Mus musculus E3 ubiquitin-protein ligase HECTD3 (Hectd3)

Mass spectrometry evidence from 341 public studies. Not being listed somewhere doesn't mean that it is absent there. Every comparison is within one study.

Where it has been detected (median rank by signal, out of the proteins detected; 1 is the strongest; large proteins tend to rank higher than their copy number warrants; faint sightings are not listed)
• ileum [no. 850 of 6100 (1 study)]
• distal colon [no. 1200 of 6000 (1 study)]
• proximal colon [no. 1200 of 5900 (1 study)]
• mini-oocytes [no. 1300 of 6000 (1 study)]
• colon epithelial cells [no. 1600 of 7300 (2 studies, 1400 to 1700)]
• induced regulatory T cells [no. 1200 of 3800 (1 study)]
• intestinal villus [no. 620 of 1000 (1 study)]
• late 1-cell embryo [no. 1600 of 5200 (2 studies)]
• intestine [no. 2000 of 7600 (3 studies, 1700 to 4000)]
• subcutaneous adipose tissue [no. 2300 of 8700 (1 study)]
• small intestine [no. 1900 of 6000 (2 studies, 1700 to 2100)]
• MII oocytes [no. 1800 of 5200 (2 studies, 1700 to 1800)]
• full-grown oocytes [no. 1400 of 3200 (2 studies, 1300 to 1500)]
• visceral adipose tissue [no. 2400 of 8700 (1 study)]
• glomeruli [no. 2500 of 9700 (1 study)]
• B cells [no. 2100 of 6800 (2 studies, 1500 to 2800)]
• hippocampal CA pyramidal cell layer [no. 1600 of 3800 (1 study)]
• midbrain [no. 1900 of 5100 (1 study)]
• intestinal epithelial cells [no. 2300 of 7300 (1 study)]
• colon epithelium (Mus musculus with Citrobacter rodentium) [no. 2100 of 6300 (1 study)]
• late 2-cell embryo [no. 2000 of 5200 (2 studies, 1900 to 2000)]
• cortical astrocytes [no. 2200 of 6500 (1 study)]
• bone marrow neutrophils [no. 1800 of 4200 (1 study)]
• dentate gyrus granule cell layer [no. 1700 of 3700 (1 study)]
• thalamus [no. 2600 of 8800 (1 study)]
• large intestine [no. 2400 of 7300 (1 study)]
• preosteoclasts [no. 2100 of 5600 (1 study)]
• reticulocytes [no. 1300 of 1900 (1 study)]
• glomerulus [no. 2100 of 5100 (2 studies, 2000 to 2100)]
• cecum [no. 1900 of 4200 (1 study)]
• hippocampal neurons [no. 2500 of 7300 (2 studies, 2200 to 2800)]
• liver endothelial cells [no. 1900 of 4100 (1 study)]
• blood myeloid cells [no. 2300 of 6000 (1 study)]
• naive CD4+ T cells [no. 2000 of 4500 (1 study)]
• jejunum [no. 2200 of 5400 (3 studies, 1500 to 2400)]
• N9 microglia [no. 2400 of 6300 (1 study)]
• C2C12 cells [no. 2400 of 6100 (2 studies, 2300 to 2400)]
• Th2 cells [no. 2600 of 7200 (2 studies, 2300 to 2900)]
• colon (Mus musculus with Citrobacter rodentium) [no. 2100 of 4700 (1 study)]
• podocytes [no. 2700 of 7400 (1 study)]
• small intestine epithelium [no. 2100 of 4200 (2 studies, 1900 to 2200)]
• nucleus pulposus [no. 2100 of 4300 (1 study)]
• oocytes [no. 1900 of 3700 (3 studies, 330 to 2000)]
• stomach [no. 2800 of 7700 (3 studies, 2700 to 4600)]
• spermatocytes [no. 2700 of 7000 (1 study)]
• cortical neurons (Mus musculus with West Nile virus) [no. 2300 of 4800 (1 study)]
• lung neutrophils [no. 2100 of 4200 (1 study)]
• dentate gyrus [no. 2300 of 4700 (1 study)]
• Th17 cells [no. 2600 of 6000 (1 study)]
• immortalized bone marrow-derived macrophages [no. 2400 of 5100 (3 studies, 2100 to 3400)]
• bone marrow [no. 2900 of 7600 (2 studies, 2200 to 3500)]
• ML-1 cells [no. 2800 of 7000 (1 study)]
• lung [no. 2700 of 6300 (13 studies, middle half 2000 to 3400)]
• naive CD8+ T cells [no. 2300 of 4700 (2 studies, 1700 to 3000)]
• activated B cells [no. 3000 of 7800 (2 studies, 2200 to 3800)]
• bone marrow-derived macrophages [no. 2700 of 6300 (6 studies, 2000 to 3400)]
• alveolar macrophages [no. 2200 of 4000 (1 study)]
• pancreas [no. 3000 of 7400 (2 studies, 2400 to 3600)]
• brain [no. 2700 of 6000 (27 studies, middle half 2300 to 3100)]
• colon [no. 2300 of 4400 (8 studies, middle half 1800 to 3300)]
• liver sinusoidal endothelial cells [no. 2800 of 6500 (1 study)]
• muscle [no. 2100 of 3500 (1 study)]
• spleen B cells [no. 2700 of 5900 (2 studies, 2500 to 2900)]
• liver [no. 2700 of 5600 (58 studies, middle half 2200 to 3100)]
• cerebral cortex [no. 2900 of 6800 (7 studies, 2600 to 3700)]
• cortical neurons [no. 2600 of 5500 (6 studies, 2000 to 3700)]
• gonadal adipose tissue [no. 2900 of 6400 (1 study)]
• osteoclasts [no. 2100 of 3400 (1 study)]
• MH22a cells [no. 2900 of 6300 (1 study)]
• heart [no. 2800 of 5900 (5 studies, 1400 to 4600)]
• embryonic cerebral cortex [no. 2800 of 6200 (2 studies, 2000 to 3700)]
• hypothalamus [no. 2900 of 6300 (5 studies, 2100 to 3200)]
• E0771 cells [no. 2800 of 6000 (1 study)]
• neocortex [no. 2600 of 5100 (1 study)]
• mast cells [no. 3000 of 6600 (1 study)]
• brown adipose tissue [no. 2700 of 5300 (6 studies, 1400 to 4000)]
• intestinal organoids [no. 2700 of 5300 (2 studies, 2400 to 3000)]
• diaphragm [no. 2900 of 6100 (1 study)]
• bone marrow monocytes [no. 2400 of 4100 (1 study)]
• hippocampus [no. 2800 of 5700 (20 studies, middle half 2300 to 3200)]
• bEnd.3 cells [no. 2800 of 5300 (2 studies, 2400 to 3200)]
• spleen [no. 3300 of 7500 (9 studies, middle half 2400 to 3700)]
• thoracic aorta [no. 3400 of 7900 (1 study)]
• B16-F10 cells [no. 3300 of 7400 (1 study)]
• lymph node T cells [no. 3200 of 7000 (1 study)]
• kidney tubules [no. 3100 of 6600 (1 study)]
• heart left ventricle [no. 2800 of 5100 (1 study)]
• cultured microglia [no. 3200 of 7000 (1 study)]
• prefrontal cortex [no. 3000 of 6200 (3 studies, 2300 to 3600)]
• RAW264.7 cells [no. 2900 of 5700 (2 studies, 2600 to 3200)]
• NSC-34 cells [no. 3100 of 6300 (1 study)]
• cytotoxic T cells [no. 3100 of 6600 (5 studies, 2200 to 3500)]
• γδT17 cells [no. 3000 of 6100 (1 study)]
• dorsal root ganglion [no. 3400 of 7900 (3 studies, 2900 to 3500)]
• macrophages [no. 2900 of 5500 (2 studies, 2400 to 3300)]
• pericytes [no. 2800 of 5000 (1 study)]
• striatum [no. 3100 of 6100 (6 studies, 1500 to 5100)]
• forebrain [no. 3400 of 7600 (1 study)]
• IMG microglial cells [no. 3500 of 7700 (2 studies, 3400 to 3500)]
• retina [no. 3400 of 7300 (1 study)]
• kidney glomerulus [no. 3700 of 8800 (1 study)]
• cerebellum [no. 3100 of 6300 (6 studies, 340 to 4400)]
• frontal cortex [no. 2900 of 5400 (2 studies, 2700 to 3100)]
• peritoneal macrophages [no. 3300 of 6800 (1 study)]
• lung tumor [no. 3000 of 5500 (1 study)]
• pancreatic islets [no. 3400 of 7200 (4 studies, 2900 to 3700)]
• activated CD4+ T cells [no. 2800 of 4800 (1 study)]
• T cells [no. 3300 of 6800 (2 studies, 3000 to 3600)]
• preCFU-E bone marrow progenitors [no. 2700 of 4400 (1 study)]
• bone marrow inflammatory monocytes [no. 3300 of 6700 (1 study)]
• kidney [no. 3100 of 5800 (18 studies, middle half 2500 to 3600)]
• bone marrow pro/pre-B cells [no. 2600 of 4200 (1 study)]
• Hoxb8-derived neutrophils [no. 2600 of 3900 (1 study)]
• natural killer cells [no. 2800 of 4600 (2 studies, 2600 to 3000)]
• AML cells [no. 3100 of 5600 (1 study)]
• CD8+ T cells [no. 3500 of 6800 (10 studies, middle half 3100 to 4100)]
• subcutaneous white adipose tissue [no. 3300 of 6100 (3 studies, 2400 to 3700)]
• lung fibroblasts [no. 3600 of 7100 (1 study)]
• gonadal white adipocytes [no. 3700 of 7600 (1 study)]
• CD4+ T cells [no. 3600 of 7100 (7 studies, 3100 to 4800)]
• skeletal muscle [no. 3000 of 4600 (3 studies, 2400 to 4500)]
• right atrium [no. 3200 of 5500 (2 studies, 2800 to 3700)]
• primary myoblasts [no. 3400 of 6000 (1 study)]
• marginal zone B cells [no. 3100 of 4900 (1 study)]
• splenic marginal zone B cells [no. 3100 of 4900 (1 study)]
• hepatocytes [no. 3900 of 7700 (2 studies, 3800 to 4000)]
• NIH-3T3 cells [no. 3500 of 6200 (2 studies, 2900 to 4200)]
• blood progenitor cells [no. 4100 of 8300 (1 study)]
• spinal cord macrophages [no. 4100 of 8400 (1 study)]
• Neuro-2a cells [no. 3800 of 7200 (2 studies, 3600 to 4000)]
• epididymal white adipose tissue [no. 3700 of 6700 (2 studies, 3300 to 4200)]
• sciatic nerve [no. 3800 of 6700 (4 studies, 2000 to 4400)]
• forebrain excitatory neurons [no. 3200 of 4700 (1 study)]
• adipose tissue [no. 3700 of 6500 (1 study)]
• primary neurons [no. 4500 of 9200 (1 study)]
• left atrium [no. 3400 of 5300 (2 studies, 3000 to 3800)]
• Paneth cells (Mus musculus with Salmonella enterica) [no. 3200 of 4600 (1 study)]
• Paneth cells [no. 3200 of 4600 (1 study)]
• fibroblasts [no. 4200 of 7900 (1 study)]
• Ba/F3 cells [no. 3600 of 5700 (1 study)]
• embryo head [no. 4100 of 7400 (1 study)]
• thymus [no. 4300 of 7800 (3 studies, 2400 to 4400)]
• muscle stem cells [no. 4000 of 6900 (1 study)]
• testis [no. 4500 of 8400 (3 studies, 4000 to 4600)]
• splenic red pulp macrophages [no. 4000 of 6400 (1 study)]
• round spermatids [no. 4200 of 7000 (1 study)]
• Hepa 1-6 cells [no. 3900 of 6100 (2 studies, 2600 to 5300)]
• hepatoma cells [no. 4700 of 8600 (1 study)]
• embryonic fibroblasts [no. 4200 of 6800 (13 studies, middle half 3500 to 4600)]
• embryonic stem cells [no. 4100 of 6600 (4 studies, 3500 to 5800)]
• paw skin [no. 4300 of 6900 (2 studies, 4200 to 4300)]
• tenocytes [no. 4000 of 6200 (1 study)]
• hematopoietic progenitor cells [no. 4200 of 6600 (1 study)]
• LM3 cells [no. 4000 of 5800 (1 study)]
• spermatogonia [no. 4500 of 7300 (1 study)]
• MIN6 cells [no. 4900 of 8300 (1 study)]
• cortex [no. 4400 of 6700 (1 study)]
• microglia [no. 4700 of 7400 (3 studies, 3900 to 5700)]
• MutuDC cells [no. 4400 of 6400 (1 study)]
• ovary [no. 5300 of 7900 (1 study)]

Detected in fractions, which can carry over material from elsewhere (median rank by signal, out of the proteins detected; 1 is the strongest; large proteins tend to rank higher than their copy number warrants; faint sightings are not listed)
• macrophages, ribosomes [no. 400 of 1400 (1 study)]
• hippocampus, cytosol [no. 2300 of 7800 (1 study)]
• bone marrow, cytoplasm [no. 2300 of 8000 (1 study)]
• cerebral cortex, synaptoneurosomes [no. 2600 of 8600 (1 study)]

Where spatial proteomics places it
• cytoplasm [liver]

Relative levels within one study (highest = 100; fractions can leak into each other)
• late 1-cell embryo 100, MII oocytes 88, late 2-cell embryo 74, 4-cell embryo 70, down to blastocyst 27
• cultured microglia 100, microglia 16, BV-2 cells 14
• small intestine 100, large intestine 72, bone marrow 70, lung 69, down to skeletal muscle 26
• fractions of neural stem cells: cytosol 100, whole 62, nucleus 22
• fractions of 4T1 cells: small extracellular vesicles 100, 2800 g pellet 49, large extracellular vesicles 38, blebbisomes 29

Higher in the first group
• medium conditioned for 24 h by gonadal white adipose tissue adipocytes from high-fat-diet-fed mice | medium from Atg7 knockout adipocytes vs medium from wild type adipocytes, both on high-fat diet | 2-fold (n=4)
• neutrophils differentiated from mouse Hoxb8 cells for 4 days vs mouse Hoxb8 cell-derived progenitors, before differentiation | day 4 neutrophils vs day 0 progenitors, control cells | 2.3-fold (n=3)
• mini-gut organoids grown from mouse Lgr5+ intestinal stem cells in Matrigel | differentiated enterocyte-like state (Wnt inhibition with IWP-2) vs crypt-like state (Wnt stimulation with CHIR99021) | 5.5-fold (n=3)
• mini-gut organoids grown in Matrigel from mouse Lgr5+ intestinal stem cells | differentiated (Wnt inhibition, IWP-2) vs crypt-like (Wnt stimulation, CHIR99021) | 5.2-fold (n=3)
• small intestinal organoids from VillinCreER T2 Cdk8 flox/flox Cdk19 knockout mice | 4-OHT-induced Cdk8 deletion (Cdk8/19 knockout) vs ethanol vehicle | 1.9-fold (n=3)
• oocytes isolated from mouse ovaries | postnatal day 5 vs day 2 | 1.7-fold (n=6)

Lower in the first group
• primary B cells from mouse lymph nodes, activated in culture | LPS + IL-4 stimulation vs naive | 1.6-fold (n=3)
• primary B cells from mouse lymph nodes | activated vs naive | 4.5-fold (n=3)
• CD19+ B cells sorted from lymph nodes of adult C57BL/6 mice | LPS and IL-4 (24 h) vs naive | 4.3-fold (n=3)
• B cells purified from lymph nodes of adult C57BL/6 mice | anti-CD40 (40 h) vs naive | 2.8-fold (n=3)
• B cells purified from lymph nodes of adult C57BL/6 mice | anti-CD40 + IL-4 (40 h) vs naive | 2.9-fold (n=3)
• B cells purified from lymph nodes of adult C57BL/6 mice | anti-IgM (40 h) vs naive | 3.6-fold (n=3)
• B cells purified from lymph nodes of adult C57BL/6 mice | anti-IgM + anti-CD40 (40 h) vs naive | 4.1-fold (n=3); this study has 2 more such comparisons
• blastocysts from C57BL/6J female x PWK/PhJ male mice, cultured in vitro from 8-cell embryos vs full-grown oocytes of C57BL/6J female mice | blastocyst vs full-grown oocyte | 8.5-fold (n=2)
• CD8+ T cells from wild-type mice | CD3/CD28 stimulation for 48 h vs not stimulated, Foxk1 knockout | 1.6-fold (n=4)
• EpCAM+ colonic epithelial cells sorted from distal colon of C57BL/6 mice | wild-type C. rodentium-attached cells (6 dpi) vs uninfected | 2.3-fold (n=3)
• EpCAM+ colonic epithelial cells sorted from distal colon of C57BL/6 mice | CRM12 C. rodentium-attached cells (6 dpi) vs uninfected | 2.3-fold (n=3)
• mouse embryonic fibroblasts and early iPSC colonies during reprogramming with Yamanaka factors | CYLD-deficient vs wild-type, day 4 of reprogramming | 1.6-fold (n=3)
• mouse embryonic fibroblasts and early iPSC colonies during reprogramming with Yamanaka factors | day 3 vs day 0 of reprogramming, wild-type | 1.9-fold (n=3)
• mouse Hepa1-6 hepatoma cells | 6-AN/Cys@ZIF-8 (24 h) vs untreated | 1.9-fold (n=4)
• liver of mice | liver-specific Lonp1 knockout vs wild type | 1.6-fold (n=3)
• cultured primary mouse mast cells | IgE and IL-4 vs untreated | 1.5-fold (n=4)

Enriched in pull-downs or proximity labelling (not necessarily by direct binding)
• Cplx4 peptide affinity purifications from detergent extracts of adult mouse retina | wild-type Cplx4 peptide pull-down vs SNARE-binding-deficient mutant Cplx4 peptide pull-down | 2.5-fold (n=6, technical repeats)
• pull-downs with biotinylated peptides from sciatic nerve axoplasm of mice | R3 peptide pull-down vs A3 control peptide pull-down | quantified only in R3 peptide (n=3)
• anti-KLF5 and control IgG immunoprecipitations from mouse trophoblast stem cells | KLF5 antibody pull-down vs IgG control | quantified only in TSC KLF5 (n=3)

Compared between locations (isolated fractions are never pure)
• Mus musculus | isolated brain endothelial cells vs full brain tissue | 3-fold lower (n=4)
• Mus musculus | dorsal spinal cord vs dorsal root ganglia | 1.5-fold lower (n=6)
• Mus musculus | Lgr5-high cells vs Lgr5-low cells | 2.4-fold lower (n=12)
• Mus musculus | liver vs brain | 1.3-fold higher (n=2)
• mouse neural stem cells | nucleus vs whole cell input | 2.9-fold lower (n=4)
• mouse neural stem cells | nucleus vs cytosol | 4.7-fold lower (n=4)